C4B63_212g16 – Uncharacterized protein in Trypanosoma cruzi [A0A2V2UP74]

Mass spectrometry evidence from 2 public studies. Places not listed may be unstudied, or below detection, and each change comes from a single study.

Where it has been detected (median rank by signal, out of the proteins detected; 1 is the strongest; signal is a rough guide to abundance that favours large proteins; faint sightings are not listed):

  cultured cells — no. 830 of 3200 (1 study)
  trypomastigotes — no. 1400 of 2300 (1 study)
  cultured cells (Trypanosoma cruzi with Rattus norvegicus) — no. 1800 of 3100 (1 study)

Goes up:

  Trypanosoma cruzi Sylvio X10 metacyclic trypomastigotes purified from culture vs Trypanosoma cruzi Sylvio X10 epimastigotes from axenic culture | metacyclic trypomastigotes vs epimastigotes | 8.1-fold (n=4)
  Trypanosoma cruzi Sylvio X10 cell culture-derived trypomastigotes from infected H9-C2 cardiomyocyte cultures vs Trypanosoma cruzi Sylvio X10 epimastigotes from axenic culture | cell-derived trypomastigotes vs epimastigotes | 7.5-fold (n=4)